PBANKA_0505100 ADP-ribosylation factor 1, putative, Plasmodium berghei

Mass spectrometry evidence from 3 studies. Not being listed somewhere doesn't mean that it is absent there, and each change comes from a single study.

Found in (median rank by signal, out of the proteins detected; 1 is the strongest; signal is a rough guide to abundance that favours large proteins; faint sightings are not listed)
zygotes; no. 230 of 1200 (1 study)
schizonts; no. 370 of 1800 (1 study)
salivary gland (Anopheles gambiae with Plasmodium berghei); no. 1400 of 3000 (1 study)

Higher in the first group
Plasmodium berghei infection vs uninfected — salivary glands of adult female Anopheles gambiae mosquitoes — quantified only in P. berghei infected (n=3)